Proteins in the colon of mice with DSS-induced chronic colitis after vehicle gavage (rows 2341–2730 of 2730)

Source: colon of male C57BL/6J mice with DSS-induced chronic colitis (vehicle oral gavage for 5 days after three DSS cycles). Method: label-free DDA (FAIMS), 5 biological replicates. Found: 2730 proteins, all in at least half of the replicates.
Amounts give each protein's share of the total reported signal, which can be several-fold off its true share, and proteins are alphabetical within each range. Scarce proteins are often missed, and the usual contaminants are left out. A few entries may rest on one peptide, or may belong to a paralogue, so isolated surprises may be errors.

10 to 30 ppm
gene	protein
Acyp2	Acylphosphatase-2
Ampd2	AMP deaminase 2
Ano6	Anoctamin-6
Appl2	DCC-interacting protein 13-beta
Atp6ap1	V-type proton ATPase subunit S1
Atxn10	Ataxin-10
Ca12	Carbonic anhydrase 12
Casp7	Caspase-7
Cda	Cytidine deaminase
Cept1	Choline/ethanolaminephosphotransferase 1
Chmp1b1	Charged multivesicular body protein 1B1
Cog5	Conserved oligomeric Golgi complex subunit 5
Col4a2	Collagen alpha-2(IV) chain
Cpa1	Carboxypeptidase A1
Cul4a	Cullin-4A
Dis3	Exosome complex exonuclease RRP44
Dym	Dymeclin
Eif2b2	Translation initiation factor eIF2B subunit beta
Gmfg	Glia maturation factor gamma
Golga4	Golgin subfamily A member 4
Hpgd	15-hydroxyprostaglandin dehydrogenase [NAD(+)]
Itga9	Integrin alpha-9
Lamtor2	Ragulator complex protein LAMTOR2
Lyrm4	LYR motif-containing protein 4
Mrps16	Small ribosomal subunit protein bS16m
Myh14	Myosin-14
Myo18a	Unconventional myosin-XVIIIa
Ndrg3	Protein NDRG3
Nherf2	Na(+)/H(+) exchange regulatory cofactor NHE-RF2
P04940	Ig kappa chain V-VI region NQ2-17.4.1
Parp1	Poly [ADP-ribose] polymerase 1
Pcnp	PEST proteolytic signal-containing nuclear protein
Ppef2	Serine/threonine-protein phosphatase with EF-hands 2
Ppm1g	Protein phosphatase 1G
Prkaa2	5'-AMP-activated protein kinase catalytic subunit alpha-2
Prkar2b	cAMP-dependent protein kinase type II-beta regulatory subunit
Procr	Endothelial protein C receptor
Ptk7	Inactive tyrosine-protein kinase 7
Rac2	Ras-related C3 botulinum toxin substrate 2
Relch	RAB11-binding protein RELCH
Rock1	Rho-associated protein kinase 1
Scamp1	Secretory carrier-associated membrane protein 1
Syn2	Synapsin-2
Tbc1d8b	TBC1 domain family member 8B
Tmem30b	Cell cycle control protein 50B
Tmlhe	Trimethyllysine dioxygenase, mitochondrial
Trappc4	Trafficking protein particle complex subunit 4
Trim16	Tripartite motif-containing protein 16
Trim2	Tripartite motif-containing protein 2
Vat1l	Synaptic vesicle membrane protein VAT-1 homolog-like
Wnk4	Serine/threonine-protein kinase WNK4
Zfand2b	AN1-type zinc finger protein 2B

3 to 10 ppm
symbol	protein name
Abhd12	Lysophosphatidylserine lipase ABHD12
Abhd6	Monoacylglycerol lipase ABHD6
Abraxas2	BRISC complex subunit Abraxas 2
Acad10	Acyl-CoA dehydrogenase family member 10
Ado	2-aminoethanethiol dioxygenase
Adprs	ADP-ribosylhydrolase ARH3
Afdn	Afadin
Agpat2	1-acyl-sn-glycerol-3-phosphate acyltransferase beta
Agpat4	1-acyl-sn-glycerol-3-phosphate acyltransferase delta
Agps	Alkyldihydroxyacetonephosphate synthase, peroxisomal
Akr1e2	1,5-anhydro-D-fructose reductase
Akt1s1	Proline-rich AKT1 substrate 1
Aldh7a1	Alpha-aminoadipic semialdehyde dehydrogenase
Alox5ap	Arachidonate 5-lipoxygenase-activating protein
Amy2a5	Pancreatic alpha-amylase 2a5
Ankrd13a	Ankyrin repeat domain-containing protein 13A
Anks4b	Ankyrin repeat and SAM domain-containing protein 4B
Ap1s2	AP-1 complex subunit sigma-2
Ap3s1	AP-3 complex subunit sigma-1
App	Amyloid-beta precursor protein
Arfgap1	ADP-ribosylation factor GTPase-activating protein 1
Arfgef2	Brefeldin A-inhibited guanine nucleotide-exchange protein 2
Arg2	Arginase-2, mitochondrial
Ascc3	Activating signal cointegrator 1 complex subunit 3
Babam1	BRISC and BRCA1-A complex member 1
Bag5	BAG family molecular chaperone regulator 5
Bckdha	2-oxoisovalerate dehydrogenase subunit alpha, mitochondrial
Bcl2l13	Bcl-2-like protein 13
Bcs1l	Mitochondrial chaperone BCS1
Bpgm	Bisphosphoglycerate mutase
Capn13	Calpain-13
Carmil1	F-actin-uncapping protein LRRC16A
Cav2	Caveolin-2
Ccdc6	Coiled-coil domain-containing protein 6
Cd82	CD82 antigen
Cdc16	Cell division cycle protein 16 homolog
Cdc42bpb	Serine/threonine-protein kinase MRCK beta
Cdc5l	Cell division cycle 5-like protein
Cdhr2	Cadherin-related family member 2
Cdhr5	Cadherin-related family member 5
Cdk13	Cyclin-dependent kinase 13
Cert1	Ceramide transfer protein
Cherp	Calcium homeostasis endoplasmic reticulum protein
Chl1	Neural cell adhesion molecule L1-like protein
Chpt1	Cholinephosphotransferase 1
Ciapin1	Anamorsin
Clip1	CAP-Gly domain-containing linker protein 1
Clpx	ATP-dependent clpX-like chaperone, mitochondrial
Cnot3	CCR4-NOT transcription complex subunit 3
Cnpy4	Protein canopy homolog 4
Cobll1	Cordon-bleu protein-like 1
Cog6	Conserved oligomeric Golgi complex subunit 6
Col15a1	Collagen alpha-1(XV) chain
Col1a2	Collagen alpha-2(I) chain
Cox20	Cytochrome c oxidase assembly protein COX20, mitochondrial
Cpe	Carboxypeptidase E
Cr1l	Complement component receptor 1-like protein
Creb1	Cyclic AMP-responsive element-binding protein 1
Crmp1	Dihydropyrimidinase-related protein 1
Cryab	Alpha-crystallin B chain
Csnk1d	Casein kinase I isoform delta
Csrp2	Cysteine and glycine-rich protein 2
Cst3	Cystatin-C
Ctrb1	Chymotrypsinogen B
Cwh43	PGAP2-interacting protein
Cyp2d11	Cytochrome P450 2D11
Dab2	Disabled homolog 2
Dapk3	Death-associated protein kinase 3
Dars2	Aspartate--tRNA ligase, mitochondrial
Dctn5	Dynactin subunit 5
Dctn6	Dynactin subunit 6
Ddrgk1	DDRGK domain-containing protein 1
Dennd10	DENN domain-containing protein 10
Dera	Deoxyribose-phosphate aldolase
Dnajb1	DnaJ homolog subfamily B member 1
Dnajc10	DnaJ homolog subfamily C member 10
Eif2b4	Translation initiation factor eIF2B subunit delta
Eif4g3	Eukaryotic translation initiation factor 4 gamma 3
Elmo1	Engulfment and cell motility protein 1
Endog	Endonuclease G, mitochondrial
Ephb2	Ephrin type-B receptor 2
Eps8l3	Epidermal growth factor receptor kinase substrate 8-like protein 3
Erbb2	Receptor tyrosine-protein kinase erbB-2
Exoc2	Exocyst complex component 2
Exosc6	Exosome complex component MTR3
Exosc9	Exosome complex component RRP45
Faf1	FAS-associated factor 1
Fars2	Phenylalanine--tRNA ligase, mitochondrial
Fcsk	L-fucose kinase
Fdxr	NADPH:adrenodoxin oxidoreductase, mitochondrial
Fhip2a	FHF complex subunit HOOK interacting protein 2A
Fhl2	Four and a half LIM domains protein 2
Filip1l	Filamin A-interacting protein 1-like
Fkbp15	FK506-binding protein 15
Fkbp9	Peptidyl-prolyl cis-trans isomerase FKBP9
Fmo5	Flavin-containing monooxygenase 5
Foxk1	Forkhead box protein K1
Fuca2	Plasma alpha-L-fucosidase
Fxyd1	Phospholemman
Galns	N-acetylgalactosamine-6-sulfatase
Galnt6	Polypeptide N-acetylgalactosaminyltransferase 6
Gbe1	1,4-alpha-glucan-branching enzyme
Gbp3	Guanylate-binding protein 3
Ghitm	Growth hormone-inducible transmembrane protein
Gla	Alpha-galactosidase A
Glipr2	Golgi-associated plant pathogenesis-related protein 1
Gng2	Guanine nucleotide-binding protein G(I)/G(S)/G(O) subunit gamma-2
Gnl1	Guanine nucleotide-binding protein-like 1
Gpx7	Glutathione peroxidase 7
Grsf1	G-rich sequence factor 1
Gtf2b	Transcription initiation factor IIB
Gtf2i	General transcription factor II-I
Guk1	Guanylate kinase
Hcls1	Hematopoietic lineage cell-specific protein
Hdhd5	Haloacid dehalogenase-like hydrolase domain-containing 5
Hectd3	E3 ubiquitin-protein ligase HECTD3
Higd1a	HIG1 domain family member 1A, mitochondrial
Hkdc1	Hexokinase HKDC1
Hnrnpdl	Heterogeneous nuclear ribonucleoprotein D-like
Hras	GTPase HRas
Htra2	Serine protease HTRA2, mitochondrial
Ifi211	Interferon-activable protein 211
Ifi44	Interferon-induced protein 44
Igbp1b	Immunoglobulin-binding protein 1b
Igf2bp2	Insulin-like growth factor 2 mRNA-binding protein 2
Ipo11	Importin-11
Itih2	Inter-alpha-trypsin inhibitor heavy chain H2
Itsn1	Intersectin-1
Jph2	Junctophilin-2
Kbtbd11	Kelch repeat and BTB domain-containing protein 11
Keap1	Kelch-like ECH-associated protein 1
Kif13a	Kinesin-like protein KIF13A
Kpna1	Importin subunit alpha-5
Ktn1	Kinectin
Kyat3	Kynurenine--oxoglutarate transaminase 3
Lamtor1	Ragulator complex protein LAMTOR1
Limk2	LIM domain kinase 2
Lipe	Hormone-sensitive lipase
Llgl1	Lethal(2) giant larvae protein homolog 1
Lrrc25	Leucine-rich repeat-containing protein 25
Lrrfip1	Leucine-rich repeat flightless-interacting protein 1
Lsp1	Lymphocyte-specific protein 1
Lss	Lanosterol synthase
Ltf	Lactotransferrin
Lyn	Tyrosine-protein kinase Lyn
Macrod1	ADP-ribose glycohydrolase MACROD1
Magohb	Protein mago nashi homolog 2
Map3k20	Mitogen-activated protein kinase kinase kinase 20
Mapre3	Microtubule-associated protein RP/EB family member 3
Mcat	Malonyl-CoA-acyl carrier protein transacylase, mitochondrial
Mdp1	Magnesium-dependent phosphatase 1
Mettl26	Methyltransferase-like 26
Mgst3	Glutathione S-transferase 3, mitochondrial
Mipep	Mitochondrial intermediate peptidase
Mmab	Corrinoid adenosyltransferase MMAB
Mpp7	MAGUK p55 subfamily member 7
Mrpl1	Large ribosomal subunit protein uL1m
Mrpl11	Large ribosomal subunit protein uL11m
Mrpl15	Large ribosomal subunit protein uL15m
Mrpl22	Large ribosomal subunit protein uL22m
Mrpl32	Large ribosomal subunit protein bL32m
Mrpl39	Large ribosomal subunit protein mL39
Mrpl40	Large ribosomal subunit protein mL40
Mrpl44	Large ribosomal subunit protein mL44
Mrps18b	Small ribosomal subunit protein mS40
Mrps21	Small ribosomal subunit protein bS21m
Mrps26	Small ribosomal subunit protein mS26
Mrps35	Small ribosomal subunit protein mS35
Mrps9	Small ribosomal subunit protein uS9m
Mtfr1l	Mitochondrial fission regulator 1-like
Myef2	Myelin expression factor 2
Myo5b	Unconventional myosin-Vb
Naxe	NAD(P)H-hydrate epimerase
Ndufb11	NADH dehydrogenase [ubiquinone] 1 beta subcomplex subunit 11, mitochondrial
Ndufb9	NADH dehydrogenase [ubiquinone] 1 beta subcomplex subunit 9
Nedd8	Ubiquitin-like protein NEDD8
Nelfa	Negative elongation factor A
Nhsl3	NHS-like protein 3
Nop2	28S rRNA (cytosine-C(5))-methyltransferase
Noxa1	NADPH oxidase activator 1
Nrbp1	Nuclear receptor-binding protein
Nudcd3	NudC domain-containing protein 3
Nudt2	Bis(5'-nucleosyl)-tetraphosphatase [asymmetrical]
Nudt9	ADP-ribose pyrophosphatase, mitochondrial
Nup155	Nuclear pore complex protein Nup155
Nxn	Nucleoredoxin
Oas3	2'-5'-oligoadenylate synthase 3
Opa3	Optic atrophy 3 protein homolog
Oxsm	3-oxoacyl-[acyl-carrier-protein] synthase, mitochondrial
P01636	Ig kappa chain V-V region MOPC 149
P01646	Ig kappa chain V-V region HP 123E6
P01800	Ig heavy chain V-III region T957
Pabpn1	Polyadenylate-binding protein 2
Paip1	Polyadenylate-binding protein-interacting protein 1
Pakap	PALM2-AKAP2 fusion protein
Pbld2	Phenazine biosynthesis-like domain-containing protein 2
Pdpr	Pyruvate dehydrogenase phosphatase regulatory subunit, mitochondrial
Pigs	GPI-anchor transamidase component PIGS
Pip4k2c	Phosphatidylinositol 5-phosphate 4-kinase type-2 gamma
Pip4p1	Type 1 phosphatidylinositol 4,5-bisphosphate 4-phosphatase
Pkp3	Plakophilin-3
Pld1	Phospholipase D1
Pld3	5'-3' exonuclease PLD3
Plpp3	Phospholipid phosphatase 3
Pofut1	GDP-fucose protein O-fucosyltransferase 1
Ppm1b	Protein phosphatase 1B
Ppp1r11	E3 ubiquitin-protein ligase PPP1R11
Ppp4r1	Serine/threonine-protein phosphatase 4 regulatory subunit 1
Prkab1	5'-AMP-activated protein kinase subunit beta-1
Psme4	Proteasome activator complex subunit 4
Ptpn23	Tyrosine-protein phosphatase non-receptor type 23
Ptprf	Receptor-type tyrosine-protein phosphatase F
Pxdn	Peroxidasin homolog
Pycr1	Pyrroline-5-carboxylate reductase 1, mitochondrial
Q8C3W1	Uncharacterized protein C1orf198 homolog
Rab3a	Ras-related protein Rab-3A
Rab43	Ras-related protein Rab-43
Rad21	Double-strand-break repair protein rad21 homolog
Rad23a	UV excision repair protein RAD23 homolog A
Rbm12	RNA-binding protein 12
Rbm39	RNA-binding protein 39
Rbp4	Retinol-binding protein 4
Rela	Transcription factor p65
Ric8a	Chaperone Ric-8A
Ring1	E3 ubiquitin-protein ligase RING1
Rp2	Protein XRP2
Rpa1	Replication protein A 70 kDa DNA-binding subunit
Rpa3	Replication protein A 14 kDa subunit
Rras2	Ras-related protein R-Ras2
Rrm1	Ribonucleoside-diphosphate reductase large subunit
Rtn1	Reticulon-1
Rtn4ip1	NAD(P)H oxidoreductase RTN4IP1, mitochondrial
S100a13	Protein S100-A13
S100a14	Protein S100-A14
Scamp3	Secretory carrier-associated membrane protein 3
Scg3	Secretogranin-3
Sdcbp2	Syntenin-2
Sdr39u1	Epimerase family protein SDR39U1
Sec16a	Protein transport protein Sec16A
Sirt2	NAD-dependent protein deacetylase sirtuin-2
Sirt5	NAD-dependent protein deacylase sirtuin-5, mitochondrial
Skt	Sickle tail protein
Slc2a1	Solute carrier family 2, facilitated glucose transporter member 1
Slc35a2	UDP-galactose translocator
Slc7a5	Large neutral amino acids transporter small subunit 1
Smarca4	SWI/SNF-related matrix-associated actin-dependent regulator of chromatin subfamily A member 4
Smarce1	SWI/SNF-related matrix-associated actin-dependent regulator of chromatin subfamily E member 1
Smc3	Structural maintenance of chromosomes protein 3
Smurf1	E3 ubiquitin-protein ligase SMURF1
Snap23	Synaptosomal-associated protein 23
Snx18	Sorting nexin-18
Snx9	Sorting nexin-9
Sorbs3	Vinexin
Spart	Spartin
Spint2	Kunitz-type protease inhibitor 2
Sptlc1	Serine palmitoyltransferase 1
Sptlc2	Serine palmitoyltransferase 2
Srpra	Signal recognition particle receptor subunit alpha
Srsf7	Serine/arginine-rich splicing factor 7
St3gal6	Type 2 lactosamine alpha-2,3-sialyltransferase
Stk3	Serine/threonine-protein kinase 3
Stk38l	Serine/threonine-protein kinase 38-like
Stoml2	Stomatin-like protein 2, mitochondrial
Strn4	Striatin-4
Syt1	Synaptotagmin-1
Tars2	Threonine--tRNA ligase, mitochondrial
Tbc1d1	TBC1 domain family member 1
Tep1	Telomerase protein component 1
Tigar	Fructose-2,6-bisphosphatase TIGAR
Tm4sf1	Transmembrane 4 L6 family member 1
Tmed1	Transmembrane emp24 domain-containing protein 1
Tmod3	Tropomodulin-3
Tom1	Target of Myb1 membrane trafficking protein
Tppp	Tubulin polymerization-promoting protein
Trpm4	Transient receptor potential cation channel subfamily M member 4
Tsr1	Pre-rRNA-processing protein TSR1 homolog
Tubb4a	Tubulin beta-4A chain
U2af2	Splicing factor U2AF 65 kDa subunit
Ubap2	Ubiquitin-associated protein 2
Ube2j1	Ubiquitin-conjugating enzyme E2 J1
Ube2l6	Ubiquitin/ISG15-conjugating enzyme E2 L6
Ube2o	(E3-independent) E2 ubiquitin-conjugating enzyme UBE2O
Ube3a	Ubiquitin-protein ligase E3A
Ubl4a	Ubiquitin-like protein 4A
Ubxn4	UBX domain-containing protein 4
Ufl1	E3 UFM1-protein ligase 1
Ufsp2	Ufm1-specific protease 2
Usp39	Ubiquitin carboxyl-terminal hydrolase 39
Vps28	Vacuolar protein sorting-associated protein 28 homolog
Vps51	Vacuolar protein sorting-associated protein 51 homolog
Vta1	Vacuolar protein sorting-associated protein VTA1 homolog
Vti1b	Vesicle transport through interaction with t-SNAREs homolog 1B
Wdr26	WD repeat-containing protein 26
Wdr48	WD repeat-containing protein 48
Xxylt1	Xyloside xylosyltransferase 1
Ybx3	Y-box-binding protein 3
Yif1a	Protein YIF1A
Zc3h14	Zinc finger CCCH domain-containing protein 14
Zdhhc13	Palmitoyltransferase ZDHHC13

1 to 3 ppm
gene	description
Alg10b	Dol-P-Glc:Glc(2)Man(9)GlcNAc(2)-PP-Dol alpha-1,2-glucosyltransferase
Alpl	Alkaline phosphatase, tissue-nonspecific isozyme
Btnl1	Butyrophilin-like protein 1
Cd48	CD48 antigen
Cdh2	Cadherin-2
Degs1	Sphingolipid delta(4)-desaturase DES1
Frk	Tyrosine-protein kinase FRK
Gfm2	Ribosome-releasing factor 2, mitochondrial
Itgb3	Integrin beta-3
Map6	Microtubule-associated protein 6
Nwd2	NACHT and WD repeat domain-containing protein 2
P01819	Ig heavy chain V region MOPC 141
Palm	Paralemmin-1
Pck1	Phosphoenolpyruvate carboxykinase, cytosolic [GTP]
Pdcd4	Programmed cell death protein 4
Ppih	Peptidyl-prolyl cis-trans isomerase H
Ppp1r8	Nuclear inhibitor of protein phosphatase 1
Safb2	Scaffold attachment factor B2
Smc1a	Structural maintenance of chromosomes protein 1A
Snrnp40	U5 small nuclear ribonucleoprotein 40 kDa protein
Srrm2	Serine/arginine repetitive matrix protein 2
Svs4	Seminal vesicle secretory protein 4
Svs5	Seminal vesicle secretory protein 5
Sycn	Syncollin
Tcerg1	Transcription elongation regulator 1
Tmcc1	Transmembrane and coiled-coil domains protein 1
Tradd	Tumor necrosis factor receptor type 1-associated DEATH domain protein
Trim47	E3 ubiquitin-protein ligase TRIM47
Ube2c	Ubiquitin-conjugating enzyme E2 C
Ubxn6	UBX domain-containing protein 6
Znf622	Cytoplasmic 60S subunit biogenesis factor ZNF622
Zzef1	Zinc finger ZZ-type and EF-hand domain-containing protein 1

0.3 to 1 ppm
id	name
Egfr	Epidermal growth factor receptor
Lig1	DNA ligase 1
P18524	Ig heavy chain V region RF
Pole3	DNA polymerase epsilon subunit 3
Reg2	Lithostathine-2
Satb2	DNA-binding protein SATB2
Vars2	Valine--tRNA ligase, mitochondrial